Tekt5 knockout versus wild-type mouse epididymal spermatozoa

Epididymal spermatozoa from adult Tekt5 knockout and wild-type C57BL/6J mice were compared by label-free proteomics. TEKT5 is a sperm-specific tektin, one of the filament-forming proteins that line the inside of the flagellar doublet microtubules; males lacking it remain fertile with largely normal flagellar function.

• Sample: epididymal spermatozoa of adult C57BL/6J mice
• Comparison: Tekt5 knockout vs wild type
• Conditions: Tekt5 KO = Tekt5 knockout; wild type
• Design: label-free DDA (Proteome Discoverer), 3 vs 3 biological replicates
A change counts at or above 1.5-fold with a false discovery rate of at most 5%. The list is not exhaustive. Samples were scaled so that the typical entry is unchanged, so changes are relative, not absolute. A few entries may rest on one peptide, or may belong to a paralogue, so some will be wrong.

Of 4764 proteins compared, 12 were higher and 15 lower in “Tekt5 KO” than in “wild type”.

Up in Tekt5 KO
Gene	Fold
Lactb2	18x
Rcn3	15x
Pdlim7	9.5x
Tbc1d17	5.7x
Opa1	5.6x
Rpl18a	4.7x
Plpp1	4.3x
Rock1	3.8x
Hectd4	3.8x
Fam20b	3.3x
Ephb6	2.6x
Ddt	2x

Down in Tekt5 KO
Symbol	Fold
Atp6v0c	27x
Dusp21	19x
Tekt5	15x
Nbea	10x
Cog3	3.9x
Gnpnat1	3.4x
Ccdc168	3.1x
Rigi	3x
Sfn	2.7x
C3	2.2x

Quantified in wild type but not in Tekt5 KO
Gene	Replicates detected
Hnrnpll	3/3
Abi3	3/3
Fgfbp3	3/3
Mtatp6	3/3
Bax	3/3

Besides TEKT5 itself, the phosphatase DUSP21, another protein bound inside the doublet microtubule, is strongly reduced, suggesting it depends on TEKT5 for its place in the axoneme. Most other changes involve proteins with no obvious link to flagellar structure and may include low-abundance noise.